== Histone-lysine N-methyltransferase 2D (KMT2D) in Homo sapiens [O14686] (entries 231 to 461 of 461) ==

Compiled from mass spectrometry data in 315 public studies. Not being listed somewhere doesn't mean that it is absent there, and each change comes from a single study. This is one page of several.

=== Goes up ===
• day 13 of differentiation vs day 0 iPSCs — human Ff-I01 iPSCs differentiated into hepatocyte-like cells in 2D culture — 1.4× (n=3)
• 12 h after enzymatic dissociation vs undissociated monolayer — human induced pluripotent stem cell-derived retinal pigment epithelium monolayers — 1.4× (n=3)
• 500 nM decitabine vs untreated — human SKOV3-IP1 ovarian cancer cells — 1.8× (n=3)
• reconditioning with whole blood vs decellularized — tissue-engineered human veins — 2.6× (n=15)

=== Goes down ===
• CR-1-31-B (10 nM, 36 h) vs DMSO — human A375 melanoma cells — 2.3× (n=4)
• CR-1-31-B (10 nM, 36 h) vs DMSO — BRAF-inhibitor-resistant human A375R melanoma cells selected with PLX4032 — 1.9× (n=4)
• DZNep vs vehicle, SARS-CoV-2 infected — human A549-ACE2 cells — 1.5× (n=4)
• nsp15 H235A EndoU mutant vs wild-type SARS-CoV-2 (72 h) — human stem cell-derived lung alveolar type II epithelial cells — 1.8× (n=3)
• osteogenic induction for 14 days vs growth medium (day 0), mock control cells — human ASC/TERT1 adipose-derived mesenchymal stem cells carrying an empty vector — 1.6× (n=3)
• EBV infection (4 days) vs uninfected — primary B cells isolated from human peripheral blood and cultured — 1.4× (n=3)
• EBV infection (7 days) vs uninfected — primary B cells isolated from human peripheral blood and cultured — 1.4× (n=3)
• EBV infection (14 days) vs uninfected — primary B cells isolated from human peripheral blood and cultured — 1.6× (n=3)
• EBV infection (28 days) vs uninfected — primary B cells isolated from human peripheral blood and cultured — 1.5× (n=3)
• cortical organoids (IDMA medium) vs undifferentiated iPSCs — 10-week cortical organoids differentiated from human induced pluripotent stem cells vs human induced pluripotent stem cells (UCLiOO017-A-1 line) — quantified only in iPSC (n=3)
• 5 µM FRB44 vs untreated — patient-derived GNS166 glioma stem cells cultured as adherent neural stem cell cultures — 2.3× (n=4)
• 5 µM FRB56 vs untreated — patient-derived GNS166 glioma stem cells cultured as adherent neural stem cell cultures — 2.3× (n=4)
• doxycycline induction of GFP-TDP-43 wild type vs uninduced — human HEK-293 cells with a doxycycline-inducible GFP-TDP-43 wild type transgene — 2.6× (n=4)
• HNF4A SUMO consensus motif mutant (K365R, D367A) vs wild type, at day 9 — hepatic progenitor cells (day 9 of differentiation) derived from human embryonic stem cells — 1.7× (n=4)
• HNF4A DNA-binding domain deletion vs wild type, at day 16 — immature hepatocytes (day 16 of differentiation) derived from human embryonic stem cells — 3.7× (n=4)
• narciclasine (24 h) vs DMSO — human HMC3 microglial cells — 1.5× (n=3)
• Zika virus infection vs mock, in empty-vector control cells — human Huh7.5 hepatoma cells transduced with lentivirus — 10× (n=4)
• dengue virus 2 infection vs mock, in empty-vector control cells — human Huh7.5 hepatoma cells transduced with lentivirus — 7.5× (n=5)
• replicative senescent vs proliferative — total lysate of human IMR90 lung fibroblasts — 1.5× (n=4)
• Inflachromene (5 days) vs untreated — proliferative early-passage human IMR90 lung fibroblasts — 1.9× (n=3)
• day 7 of neuronal induction vs undifferentiated iPSCs — human iPSC-derived cells carrying doxycycline-inducible NGN2, cultured feeder-free — 2.6× (n=3)
• day 14 of neuronal induction vs undifferentiated iPSCs — human iPSC-derived cells carrying doxycycline-inducible NGN2, cultured feeder-free — 3.2× (n=3)
• lesional psoriasis skin vs healthy control skin — laser-microdissected inner epidermis (excluding stratum corneum) of human skin biopsies — 1.9× (n=8)
• day 60 vs day 5 of maturation, cTnC D65A mutant — human iPSC-derived cardiomyocytes — 3.1× (n=3)
• iPSC-derived endothelial cells (day 21) vs undifferentiated iPSCs — human iPSC-derived endothelial cells vs human induced pluripotent stem cells — 2.9× (n=3)
• day 10 of neuronal differentiation vs undifferentiated iPSCs — human KOLF2.1J iPSCs differentiated into neurons in culture — 1.7× (n=5)
• day 14 of neuronal differentiation vs undifferentiated iPSCs — human KOLF2.1J iPSCs differentiated into neurons in culture — 2.2× (n=5)
• day 21 of neuronal differentiation vs undifferentiated iPSCs — human KOLF2.1J iPSCs differentiated into neurons in culture — 2.8× (n=5)
• day 28 of neuronal differentiation vs undifferentiated iPSCs — human KOLF2.1J iPSCs differentiated into neurons in culture — 4× (n=5)
• 10 nM R1881 vs ethanol vehicle — human LNCaP cells grown in charcoal-stripped serum medium — 1.5× (n=3)
• palbociclib (7 days) vs DMSO, in serum-containing medium — human MDA-MB-231 breast cancer cells — 1.4× (n=2)
• palbociclib (7 days) vs DMSO, serum-free medium for the last 24 h — human MDA-MB-231 breast cancer cells — 1.4× (n=3)
• RMC-7977 (168 h) vs DMSO — human PANC-1 pancreatic cancer cells — 1.6× (n=3)
• 5 uM brequinar (7 days) vs DMSO — human PaTu-8902 pancreatic cancer cells — 1.6× (n=3)
• day 18 vs day 0 of neuronal induction, 2D culture — human ReNcell neural stem cells differentiated into neurons — 1.5× (n=2)
• day 8 vs day 0 of neuronal induction, 3D culture — human ReNcell neural stem cells differentiated into neurons — 1.7× (n=2)
• day 18 vs day 0 of neuronal induction, 3D culture — human ReNcell neural stem cells differentiated into neurons — 1.6× (n=2)
• differentiation for 10 days vs undifferentiated, wild type — human SH-SY5Y neuroblastoma cells — 1.5× (n=3)
• H2O2 (60 min) vs untreated — chromatin fraction of human U2OS cells — 2× (n=4)
• etoposide-resistant WERI-ETOR vs parental WERI-RB1 — human WERI-RB1 retinoblastoma cells — 1.8× (n=5)

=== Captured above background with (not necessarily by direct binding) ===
• N-terminal miniTurbo-SOX10 pull-down vs NLS-miniTurbo control — streptavidin pull-downs of biotinylated proteins from human A375 melanoma cells expressing miniTurbo-tagged SOX10 vs streptavidin pull-downs of biotinylated proteins from human A375 melanoma cells expressing nuclear-localized miniTurbo — quantified only in mT-SOX10 (n=3)
• PU.1-BirA vs NLS-BirA — BirA fusion streptavidin pull-downs from human CTV-1 cells — 7.4× (n=3)
• PU.1 ΔQ-BirA vs NLS-BirA — BirA fusion streptavidin pull-downs from human CTV-1 cells — 4.6× (n=3)
• RAF1 catalytic domain-TurboID vs GFP-TurboID, both in full medium — streptavidin pull-downs of biotinylated proteins from human cells with doxycycline-inducible TurboID fusions — 2.2× (n=3)
• guanidine-extracted ECM-enriched fraction vs tissue lysis buffer soluble fraction — engineered vascular tissues (fibrin-based 3D hydrogels) from primary human aortic smooth muscle cells, deglycosylated — 7.9× (n=7)
• BirA*-GR pull-down vs BirA* alone, both with dexamethasone — BioID streptavidin pull-downs of BirA*-GR from human Flp-In T-REx 293 cells vs streptavidin pull-downs of BirA* control from human Flp-In T-REx 293 cells — 3400× (n=2)
• PIH1D1 BioID vs EGFP BioID, with FBS — streptavidin pull-downs of BioID-labelled proteins from human Flp-In T-REx 293 cells — 2.3× (n=3)
• PIH1D1 BioID vs EGFP BioID, starvation — streptavidin pull-downs of BioID-labelled proteins from human Flp-In T-REx 293 cells — 2.4× (n=3)
• BirA*-FTO pull-down vs NLS-BirA* — streptavidin BioID pull-downs from human HEK293 T-REx Flp-In cells — 2.5× (n=4)
• BirA*-CAPAM pull-down vs BirA* alone — streptavidin BioID pull-downs from human HEK293 T-REx Flp-In cells — 4.5× (n=3)
• BirA*-CAPAM pull-down vs NLS-BirA* — streptavidin BioID pull-downs from human HEK293 T-REx Flp-In cells — 5.2× (n=3)
• METTL3-BirA* (C-terminal) pull-down vs NLS-BirA* — streptavidin BioID pull-downs from human HEK293 T-REx Flp-In cells — 2.1× (n=4)
• BirA*-METTL3 (N-terminal) pull-down vs NLS-BirA* — streptavidin BioID pull-downs from human HEK293 T-REx Flp-In cells — 2.2× (n=4)
• TurboID-PARP7 pull-down vs parental cells without TurboID — streptavidin pull-downs of biotinylated proteins from human HAP1 cells — quantified only in TurboID-PARP7 (n=3)
• ASH2L IP vs IgG control IP — endogenous immunoprecipitations from human HEK293T cells — quantified only in ASH2L IP (n=3)
• RBBP5 IP vs IgG control IP — endogenous immunoprecipitations from human HEK293T cells — quantified only in RBBP5 IP (n=3)
• BirA*-LSD1 pull-down vs BirA*-NLS — streptavidin pull-downs from human HEK293T cells transiently expressing BirA* fusion proteins — 2.4× (n=3)
• HDAC1-BirA* pull-down vs BirA*-NLS — streptavidin pull-downs from human HEK293T cells transiently expressing BirA* fusion proteins — 2.7× (n=3)
• BirA*-CoREST1 pull-down vs BirA*-NLS — streptavidin pull-downs from human HEK293T cells transiently expressing BirA* fusion proteins — 2.8× (n=3)
• N-terminal BirA-PAX3-FOXO1 proximity labelling vs BirA alone — streptavidin pull-downs of biotinylated proteins from human HEK293T cells — quantified only in N-BirA PAX3-FOXO1 (n=4)
• C-terminal BirA-PAX3-FOXO1 proximity labelling vs BirA alone — streptavidin pull-downs of biotinylated proteins from human HEK293T cells — quantified only in C-BirA PAX3-FOXO1 (n=4)
• MAFG miniTurbo pull-down (DMSO) vs NLS-miniTurbo control — streptavidin pull-downs of biotinylated proteins from human HEK293T cells expressing miniTurbo fusions — 51× (n=2)
• ZNF746 miniTurbo pull-down (DMSO) vs NLS-miniTurbo control — streptavidin pull-downs of biotinylated proteins from human HEK293T cells expressing miniTurbo fusions — quantified only in ZNF746 DMSO (n=3)
• APEX2-lamin A fusion vs free APEX2 — streptavidin pull-downs of biotinylated proteins from live human HEK293T cells expressing APEX2 constructs — 3.1× (n=4)
• ARNTL pull-down vs IgG, cells in FBS — RIME pull-downs from human LNCaP prostate cancer cells — quantified only in ARNTL FBS (n=4)
• FOXA1-BioID vs GFP-BioID — streptavidin pull-downs of BioID fusions from human LNCaP cells — 57× (n=3)
• C/EBPα p42-BirA vs BirA alone — neutravidin pull-downs of biotinylated proteins from human NB4 cells expressing BirA ligase — 9× (n=8)
• C/EBPα p30-BirA vs BirA alone — neutravidin pull-downs of biotinylated proteins from human NB4 cells expressing BirA ligase — 6.2× (n=4)
• Flag-Tet2CD pull-down vs empty vector pull-down — anti-FLAG pull-downs from human SW620 colon cancer cells — quantified only in SW620 Tet2CD (n=3, technical repeats)
• myc-BirA*-TLE1 proximity labelling vs myc-BirA* alone — streptavidin pull-downs from human U2OS cells expressing myc-BirA* constructs — quantified only in TLE1 bait (n=2)
• myc-BirA*-TLE3 proximity labelling vs myc-BirA* alone — streptavidin pull-downs from human U2OS cells expressing myc-BirA* constructs — quantified only in TLE3 bait (n=2)
• anti-SUMO2/3 IP vs control IgG IP, in SENP3 knockout cells — immunoprecipitates from human U2OS cells — quantified only in KO SUMO2/3 IP (n=3)
• SUMO2/3 pull-down vs IgG control pull-down, vehicle-treated — RIME chromatin pull-downs from human VCaP cells — quantified only in SUMO DMSO vehicle (n=3)

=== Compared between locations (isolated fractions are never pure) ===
• nucleus vs cytosol, resting cells — Homo sapiens CD4+ T cells — 4.3× higher (n=3)
• fibroblasts vs iPSCs — Homo sapiens — 2× lower (n=3)
• foreskin fibroblasts vs H9 embryonic stem cells — Homo sapiens — 1.3× lower (n=3)
• nuclear fraction vs cytoplasmic fraction — Homo sapiens HEK293F cells — quantified only in nucleus input (n=4)
• hepatic stellate cells vs hepatocytes — Homo sapiens — 29× lower (n=3)
• HT-29 cells vs iPSCs — Homo sapiens — 1.5× lower (n=3)
• liver sinusoidal endothelial cells vs hepatocytes — Homo sapiens — 81× lower (n=3)
• nucleus vs whole cell input — human neural stem cells — 3.2× higher (n=4)
• nucleus vs cytosol — human neural stem cells — 5.5× higher (n=4)
• RKO cells vs iPSCs — Homo sapiens — 9× lower (n=3)

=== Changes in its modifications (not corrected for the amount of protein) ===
• K2057 acetylation (O14686): KANSL2 knockout vs wild type — human JJN3 multiple myeloma cells — 1.3× higher (n=4)
• K2078 acetylation (O14686): MS-275 (3 µM, 24 h) vs untreated — human HAP1 cells — 1.4× lower (n=3)
• K2086 acetylation (O14686): MS-275 (3 µM, 24 h) vs untreated — human HAP1 cells — 1.3× higher (n=3)
• K2246 acetylation (O14686): HDAC3 knockout with catalytically inactive HDAC3 vs wild type — human HAP1 cells — 1.4× higher (n=3)
• K2468 acetylation (O14686): HDAC3 knockout with catalytically inactive HDAC3 vs wild type — human HAP1 cells — 1.3× higher (n=3)
• K2644 acetylation (O14686): KANSL2 knockout vs wild type — human JJN3 multiple myeloma cells — 1.4× higher (n=4)
• K2745 acetylation (O14686): MS-275 (3 µM, 24 h) vs untreated — human HAP1 cells — 1.4× lower (n=3)
• K2985 acetylation (O14686): MS-275 (3 µM, 6 h) vs untreated — human HAP1 cells — 1.4× lower (n=3)
• K3079 acetylation (O14686): MS-275 (3 µM, 24 h) vs untreated — human HAP1 cells — 1.4× lower (n=3)
• K3079 acetylation (O14686): KANSL2 knockout vs wild type — human JJN3 multiple myeloma cells — 1.4× higher (n=4)
• K3426 acetylation (O14686): MS-275 (3 µM, 24 h) vs untreated — human HAP1 cells — 1.6× lower (n=3)
• K3426 acetylation (O14686): KANSL2 knockout vs wild type — human JJN3 multiple myeloma cells — 1.5× higher (n=4)
• K3545 acetylation (O14686): MS-275 (3 µM, 24 h) vs untreated — human HAP1 cells — 1.5× lower (n=3)
• K3563 acetylation (O14686): HDAC3 knockout with catalytically inactive HDAC3 vs wild type — human HAP1 cells — 1.5× higher (n=3)
• K3576 acetylation (O14686): KANSL2 knockout vs wild type — human JJN3 multiple myeloma cells — 1.4× higher (n=4)
• K4432 acetylation (O14686): MS-275 (3 µM, 24 h) vs untreated — human HAP1 cells — 1.4× lower (n=3)
• K4553 acetylation (O14686): KANSL2 knockout vs wild type — human JJN3 multiple myeloma cells — 1.7× higher (n=4)
• K4768 acetylation (O14686): MS-275 (3 µM, 24 h) vs untreated — human HAP1 cells — 1.4× lower (n=3)
• K5 acetylation (O14686): KANSL2 knockout vs wild type — human JJN3 multiple myeloma cells — 1.5× higher (n=4)
• S1151 phosphorylation (O14686): 10% serum (10 min) vs untreated — human cardiac myocytes (HCM) in culture — 2.3× lower (n=4)
• S1151 phosphorylation (O14686): 10% serum (10 min) vs untreated — human DLD-1 cells — 1.5× lower (n=4)
• S1151 phosphorylation (O14686): 10% serum (10 min) vs untreated — human HaCaT cells — 2× lower (n=4)
• S1151 phosphorylation (O14686): 10% serum (10 min) vs untreated — human MIA PaCa-2 cells — 2.6× lower (n=4)
• S1180 phosphorylation (O14686): 10% serum (10 min) vs untreated — human DLD-1 cells — 2× lower (n=4)
• S1180 phosphorylation (O14686): 10% serum (10 min) vs untreated — human ML-1 cells — 2.1× lower (n=4)
• S1180 phosphorylation (O14686): cisplatin for 24 h vs untreated, V5 control cells — human OVCAR5 ovarian cancer cells — 2.9× higher (n=4)
• S1180 phosphorylation (O14686): DYRK1B-SFB overexpression (doxycycline, 36 h) vs DYRK1B control line — human RPE1 epithelial cells — 1.6× lower (n=2)
• S1606 phosphorylation (O14686): vvDD-IL2 vaccinia virus infection vs mock — human PANC-1 pancreatic carcinoma cells — 1.4× lower (n=4)
• S1671 phosphorylation (O14686): 10% serum (10 min) vs untreated — human DLD-1 cells — 1.7× higher (n=4)
• S1671 phosphorylation (O14686): LB-100 (4 µM, 12 h) vs untreated — human SW-480 colorectal adenocarcinoma cells — 1.6× lower (n=4)
• S1834 phosphorylation (O14686): 10% serum (10 min) vs untreated — human HaCaT cells — 3.6× higher (n=4)
• S1834 phosphorylation (O14686): cisplatin for 24 h vs untreated, V5 control cells — human OVCAR5 ovarian cancer cells — 2.6× higher (n=4)
• S1834 phosphorylation (O14686): vvDD-IL2 vaccinia virus infection vs mock — human PANC-1 pancreatic carcinoma cells — 2.1× higher (n=4)
• S1834 phosphorylation (O14686): copanlisib plus subasumstat (24 h) vs vehicle control (24 h) — human pancreatic ductal adenocarcinoma cells — 2.4× higher (n=3)
• S1834 phosphorylation (O14686): 4 days vs 0 min of differentiation — human pluripotent stem cells differentiating into cerebral organoids — 1.8× higher (n=4)
• S1834 phosphorylation (O14686): 8 days vs 0 min of differentiation — human pluripotent stem cells differentiating into cerebral organoids — 1.7× higher (n=4)
• S1950 phosphorylation (O14686): 10% serum (10 min) vs untreated — human cardiac myocytes (HCM) in culture — 1.9× lower (n=4)
• S1950 phosphorylation (O14686): 10% serum (10 min) vs untreated — human HepG2 cells — 1.8× higher (n=4)
• S2201 phosphorylation (O14686): 10% serum (10 min) vs untreated — human DLD-1 cells — 82× higher (n=4)
• S2251 phosphorylation (O14686): 10% serum (10 min) vs untreated — human cardiac myocytes (HCM) in culture — 10× lower (n=4)
• S2251 phosphorylation (O14686): 10% serum (10 min) vs untreated — human DLD-1 cells — 15× lower (n=4)
• S2251 phosphorylation (O14686): 10% serum (10 min) vs untreated — human HaCaT cells — 7.7× lower (n=4)
• S2251 phosphorylation (O14686): 10% serum (10 min) vs untreated — human ML-1 cells — 8.9× lower (n=4)
• S2260 phosphorylation (O14686): 10% serum (10 min) vs untreated — human BT-474 cells — 2× higher (n=4)
• S2260 phosphorylation (O14686): 10% serum (10 min) vs untreated — human DLD-1 cells — 2.3× higher (n=4)
• S2260 phosphorylation (O14686): 10% serum (10 min) vs untreated — human HaCaT cells — 2.9× higher (n=4)
• S2260 phosphorylation (O14686): 10% serum (10 min) vs untreated — human MIA PaCa-2 cells — 1.8× higher (n=4)
• S2260 phosphorylation (O14686): 10% serum (10 min) vs untreated — human ML-1 cells — 2.4× higher (n=4)
• S2274 phosphorylation (O14686): 30 min anti-IgM stimulation vs unstimulated, both with DMSO solvent — human BL-2 Burkitt lymphoma cells — 1.4× higher (n=2)
• S2274 phosphorylation (O14686): 10% serum (10 min) vs untreated — human BT-474 cells — 1.9× higher (n=4)
• S2274 phosphorylation (O14686): bFGF (50 ng/ml, 5 min) vs PBS, both with Prostetin pretreatment — human D425 medulloblastoma cells — 1.3× higher (n=3)
• S2274 phosphorylation (O14686): 10% serum (10 min) vs untreated — human DLD-1 cells — 2.2× higher (n=4)
• S2274 phosphorylation (O14686): 10% serum (10 min) vs untreated — human HaCaT cells — 2.5× higher (n=4)
• S2274 phosphorylation (O14686): MRTX1257 (24 h) vs DMSO — human MIA PaCa-2 pancreatic cancer cells — 1.5× lower (n=4)
• S2274 phosphorylation (O14686): 10% serum (10 min) vs untreated — human ML-1 cells — 2.2× higher (n=4)
• S2274 phosphorylation (O14686): vvDD-IL2 vaccinia virus infection vs mock — human PANC-1 pancreatic carcinoma cells — 1.4× higher (n=4)
• S2274 phosphorylation (O14686): SCF (8 min) vs untreated — human skin-derived mast cells cultured from skin — 3.9× higher (n=3)
• S2274 phosphorylation (O14686): SCF (30 min) vs untreated — human skin-derived mast cells cultured from skin — 4.8× higher (n=3)
• S2274 phosphorylation (O14686): SCF (8 min) vs untreated — human skin-derived mast cells cultured from foreskin tissue — 3.9× higher (n=3)
• S2274 phosphorylation (O14686): SCF (30 min) vs untreated — human skin-derived mast cells cultured from foreskin tissue — 4.8× higher (n=3)
• S2274 phosphorylation (O14686): MRTX1257 (24 h) vs DMSO — human SW837 colorectal cancer cells — 1.4× lower (n=4)
• S2274 phosphorylation (O14686): trametinib (1 µM, 2 h) vs DMSO — human WM239a melanoma cells stably expressing BRAF V600E — 2.2× lower (n=4)
• S2296 phosphorylation (O14686): cisplatin for 24 h vs untreated, V5-CT45 cells — human OVCAR5 ovarian cancer cells — quantified only in CT45 cisplatin 24h (n=4)
• S2640 phosphorylation (O14686): 10% serum (10 min) vs untreated — human DLD-1 cells — 1.8× higher (n=4)
• S2726 phosphorylation (O14686): bFGF (50 ng/ml, 5 min) vs PBS, both with DMSO pretreatment — human D425 medulloblastoma cells — 1.6× higher (n=3)
• S2726 phosphorylation (O14686): bFGF (50 ng/ml, 5 min) vs PBS, both with Prostetin pretreatment — human D425 medulloblastoma cells — 1.8× higher (n=3)
• S2726 phosphorylation (O14686): 10% serum (10 min) vs untreated — human DLD-1 cells — 3.8× higher (n=4)
• S2726 phosphorylation (O14686): 10% serum (10 min) vs untreated — human HaCaT cells — 5.7× higher (n=4)
• S2726 phosphorylation (O14686): 10% serum (10 min) vs untreated — human MIA PaCa-2 cells — 1.9× higher (n=4)
• S2726 phosphorylation (O14686): 10% serum (10 min) vs untreated — human ML-1 cells — 4.3× higher (n=4)
• S2726 phosphorylation (O14686): brigatinib (2.5 µM, 24 h) vs untreated — human OVCAR-8 ovarian cancer cells — 1.5× lower (n=3)
• S2726 phosphorylation (O14686): SCF (8 min) vs untreated — human skin-derived mast cells cultured from skin — quantified only in SCF 8 min (n=3)
• S2726 phosphorylation (O14686): SCF (8 min) vs untreated — human skin-derived mast cells cultured from foreskin tissue — quantified only in SCF 8 min (n=3)
• S3130 phosphorylation (O14686): 30 min anti-IgM stimulation vs unstimulated, both with DMSO solvent — human BL-2 Burkitt lymphoma cells — 1.4× lower (n=2)
• S3130 phosphorylation (O14686): 10% serum (10 min) vs untreated — human cardiac myocytes (HCM) in culture — 2.5× lower (n=4)
• S3130 phosphorylation (O14686): MRTX1257 (24 h) vs DMSO — human NCI-H358 lung cancer cells — 1.4× higher (n=4)
• S3199 phosphorylation (O14686): 30 min anti-IgM stimulation vs unstimulated, both with DMSO solvent — human BL-2 Burkitt lymphoma cells — 1.6× higher (n=2)
• S3199 phosphorylation (O14686): 10% serum (10 min) vs untreated — human DLD-1 cells — 1.8× higher (n=4)
• S3199 phosphorylation (O14686): 10% serum (10 min) vs untreated — human MIA PaCa-2 cells — 1.7× higher (n=4)
• S3620 phosphorylation (O14686): MRTX1257 (24 h) vs DMSO — human NCI-H358 lung cancer cells — 1.3× higher (n=4)
• S3620 phosphorylation (O14686): DYRK1A(WT)-SFB overexpression vs parental — human RPE-1 retinal pigment epithelial cells — 1.4× lower (n=4)
• S3620 phosphorylation (O14686): kinase-dead DYRK1A(K188R)-SFB vs wild-type DYRK1A-SFB overexpression — human RPE-1 retinal pigment epithelial cells — 1.5× higher (n=4)
• S3624 phosphorylation (O14686): 10% serum (10 min) vs untreated — human HepG2 cells — 3.3× lower (n=4)
• S3837 phosphorylation (O14686): 10% serum (10 min) vs untreated — human cardiac myocytes (HCM) in culture — 6.8× lower (n=4)
• S3986 phosphorylation (O14686): 10% serum (10 min) vs untreated — human BT-474 cells — 1.8× higher (n=4)
• S3986 phosphorylation (O14686): 10% serum (10 min) vs untreated — human DLD-1 cells — 75× lower (n=4)
• S4325 phosphorylation (O14686): 10% serum (10 min) vs untreated — human ML-1 cells — 1.8× lower (n=4)
• S4738 phosphorylation (O14686): MRTX1257 (24 h) vs DMSO — human NCI-H358 lung cancer cells — 1.4× higher (n=4)
• S4738 phosphorylation (O14686): cardiac progenitor cell EVs (30 min) vs PBS — human HMEC-1 microvascular endothelial cells — 1.6× higher (n=3)
• S4738 phosphorylation (O14686): lapatinib (24 h) vs DMSO — human OE19 oesophageal adenocarcinoma cells — 1.8× higher (n=3)
• S4738 phosphorylation (O14686): okadaic acid vs untreated — human retinal pigment epithelial cells — 1.4× lower (n=3)
• S4738 phosphorylation (O14686): LB-100 (4 µM, 12 h) vs untreated — human SW-480 colorectal adenocarcinoma cells — 2× lower (n=4)
• S48 phosphorylation (O14686): cisplatin for 24 h vs untreated, V5-CT45 cells — human OVCAR5 ovarian cancer cells — quantified only in CT45 untreated (n=4)
• S4822 phosphorylation (O14686): vvDD-IL2 vaccinia virus infection vs mock — human PANC-1 pancreatic carcinoma cells — 1.5× lower (n=4)
• S4822 phosphorylation (O14686): DYRK1B-SFB overexpression (doxycycline, 36 h) vs DYRK1B control line — human RPE1 epithelial cells — 2.1× lower (n=2)
• S4822 phosphorylation (O14686): DYRK1A(WT)-SFB overexpression vs parental — human RPE-1 retinal pigment epithelial cells — 1.6× lower (n=4)
• S4822 phosphorylation (O14686): kinase-dead DYRK1A(K188R)-SFB vs wild-type DYRK1A-SFB overexpression — human RPE-1 retinal pigment epithelial cells — 1.5× higher (n=4)
• S4849 phosphorylation (O14686): 10% serum (10 min) vs untreated — human cardiac myocytes (HCM) in culture — 3.4× lower (n=4)
• S4849 phosphorylation (O14686): USP7 inhibitor (4 h) vs untreated — human retinal pigment epithelial cells — 1.5× higher (n=2)
• S4849 phosphorylation (O14686): 8 days vs 0 min of differentiation — human pluripotent stem cells differentiating into cerebral organoids — 1.4× higher (n=4)
• S4849 phosphorylation (O14686): ionizing irradiation vs untreated, RNA-Bee lysis — human U2OS osteosarcoma cells — 1.6× higher (n=3)
• S4871 phosphorylation (O14686): vvDD-IL2 vaccinia virus infection vs mock — human PANC-1 pancreatic carcinoma cells — 1.9× lower (n=4)
• S4883 phosphorylation (O14686): 10% serum (10 min) vs untreated — human DLD-1 cells — 2.3× higher (n=4)
• S4883 phosphorylation (O14686): 10% serum (10 min) vs untreated — human MIA PaCa-2 cells — 2.7× higher (n=4)
• S4974 phosphorylation (O14686): 10% serum (10 min) vs untreated — human HaCaT cells — 15× higher (n=4)
• S654 phosphorylation (O14686): activation for 6 h vs unstimulated — human Jurkat T cells — 2.8× lower (n=3)
• S654 phosphorylation (O14686): GLP-1 (100 nM) vs buffer with 10 mM glucose — human pancreatic islets from an organ donor — 4.7× higher (n=4)
• S654 phosphorylation (O14686): 2 µM rosiglitazone vs solvent control — differentiated human SGBS adipocytes at day 12 — 3.1× higher (n=4)
• S654 phosphorylation (O14686): SCF (8 min) vs untreated — human skin-derived mast cells cultured from skin — 2.1× higher (n=3)
• S654 phosphorylation (O14686): SCF (8 min) vs untreated — human skin-derived mast cells cultured from foreskin tissue — 2.1× higher (n=3)
• T1195 phosphorylation (O14686): DYRK1B-SFB overexpression (doxycycline, 36 h) vs DYRK1B control line — human RPE1 epithelial cells — 2.1× higher (n=2)
• T1803 phosphorylation (O14686): 30 min anti-IgM stimulation vs unstimulated, both with DMSO solvent — human BL-2 Burkitt lymphoma cells — 2.5× lower (n=2)
• T1803 phosphorylation (O14686): 10% serum (10 min) vs untreated — human cardiac myocytes (HCM) in culture — 3.6× lower (n=4)
• T1803 phosphorylation (O14686): vvDD-IL2 vaccinia virus infection vs mock — human PANC-1 pancreatic carcinoma cells — 3.2× lower (n=4)
• T1803 phosphorylation (O14686): DYRK1A(WT)-SFB overexpression vs parental — human RPE-1 retinal pigment epithelial cells — 2.5× lower (n=4)
• T1803 phosphorylation (O14686): kinase-dead DYRK1A(K188R)-SFB vs wild-type DYRK1A-SFB overexpression — human RPE-1 retinal pigment epithelial cells — 2.9× higher (n=4)
• T1843 phosphorylation (O14686): vvDD-IL2 vaccinia virus infection vs mock — human PANC-1 pancreatic carcinoma cells — 1.5× lower (n=4)
• T1843 phosphorylation (O14686): DYRK1B-SFB overexpression (doxycycline, 36 h) vs DYRK1B control line — human RPE1 epithelial cells — 1.6× higher (n=2)
• T1843 phosphorylation (O14686): SCF (30 min) vs untreated — human skin-derived mast cells cultured from skin — 1.6× lower (n=3)
• T1843 phosphorylation (O14686): SCF (30 min) vs untreated — human skin-derived mast cells cultured from foreskin tissue — 1.6× lower (n=3)
• T1911 phosphorylation (O14686): 10% serum (10 min) vs untreated — human ML-1 cells — 2.8× higher (n=4)
• T2229 phosphorylation (O14686): cisplatin for 24 h vs untreated, V5 control cells — human OVCAR5 ovarian cancer cells — 2.4× higher (n=4)
• T2229 phosphorylation (O14686): cisplatin for 24 h vs untreated, V5-CT45 cells — human OVCAR5 ovarian cancer cells — 2.2× higher (n=4)
• T2233 phosphorylation (O14686): 10% serum (10 min) vs untreated — human BT-474 cells — 2.5× higher (n=4)
• T2233 phosphorylation (O14686): 10% serum (10 min) vs untreated — human cardiac myocytes (HCM) in culture — 3.3× higher (n=4)
• T2233 phosphorylation (O14686): 10% serum (10 min) vs untreated — human DLD-1 cells — 2.6× higher (n=4)
• T2233 phosphorylation (O14686): 10% serum (10 min) vs untreated — human ML-1 cells — 4.6× higher (n=4)
• T2233 phosphorylation (O14686): cisplatin for 24 h vs untreated, V5 control cells — human OVCAR5 ovarian cancer cells — quantified only in V5 cisplatin 24h (n=4)
• T2240 phosphorylation (O14686): 10% serum (10 min) vs untreated — human BT-474 cells — 1.7× higher (n=4)
• T2240 phosphorylation (O14686): 10% serum (10 min) vs untreated — human DLD-1 cells — 1.6× higher (n=4)
• T2240 phosphorylation (O14686): 10% serum (10 min) vs untreated — human HaCaT cells — 1.7× higher (n=4)
• T2240 phosphorylation (O14686): FGF4 (1 h) vs untreated — human MCF-7 breast cancer cells — 2.8× higher (n=3)
• T2240 phosphorylation (O14686): MRTX1257 (24 h) vs DMSO — human MIA PaCa-2 pancreatic cancer cells — 1.3× lower (n=4)
• T2240 phosphorylation (O14686): 10% serum (10 min) vs untreated — human MIA PaCa-2 cells — 2.2× higher (n=4)
• T2240 phosphorylation (O14686): SCF (30 min) vs untreated — human skin-derived mast cells cultured from skin — quantified only in SCF 30 min (n=3)
• T2240 phosphorylation (O14686): SCF (30 min) vs untreated — human skin-derived mast cells cultured from foreskin tissue — quantified only in SCF 30 min (n=3)
• T2780 phosphorylation (O14686): 10% serum (10 min) vs untreated — human ML-1 cells — 2.4× higher (n=4)
• T3197 phosphorylation (O14686): 30 min anti-IgM stimulation vs unstimulated, both with DMSO solvent — human BL-2 Burkitt lymphoma cells — 2.1× higher (n=2)
• T3197 phosphorylation (O14686): 10% serum (10 min) vs untreated — human BT-474 cells — 3.1× higher (n=4)
• T3197 phosphorylation (O14686): 10% serum (10 min) vs untreated — human cardiac myocytes (HCM) in culture — 23× higher (n=4)
• T3197 phosphorylation (O14686): 10% serum (10 min) vs untreated — human DLD-1 cells — 5.7× higher (n=4)
• T3197 phosphorylation (O14686): 10% serum (10 min) vs untreated — human HaCaT cells — 4.7× higher (n=4)
• Y1944 phosphorylation (O14686): 10% serum (10 min) vs untreated — human HaCaT cells — 5.4× lower (n=4)
• Y2199 phosphorylation (O14686): 10% serum (10 min) vs untreated — human HaCaT cells — 2.9× higher (n=4)